## Trypanosoma cruzi Tc00.1047053504153.360 (Succinyl-CoA:3-ketoacid-coenzyme A transferase) [Q4E2P8]

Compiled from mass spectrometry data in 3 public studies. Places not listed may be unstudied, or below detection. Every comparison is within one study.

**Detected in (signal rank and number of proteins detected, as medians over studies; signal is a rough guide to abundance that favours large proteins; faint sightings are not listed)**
epimastigotes: no. 210 of 7500 (1 study)
trypomastigotes: no. 500 of 3400 (1 study)
amastigotes: no. 800 of 4700 (1 study)
cultured cells: no. 1100 of 1900 (1 study)

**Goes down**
amastigote vs epimastigote stage — Trypanosoma cruzi CL Brener parasites — 5.2x (n=8)
metacyclic trypomastigotes vs epimastigotes — Trypanosoma cruzi Sylvio X10 metacyclic trypomastigotes purified from culture vs Trypanosoma cruzi Sylvio X10 epimastigotes from axenic culture — 2.1x (n=4)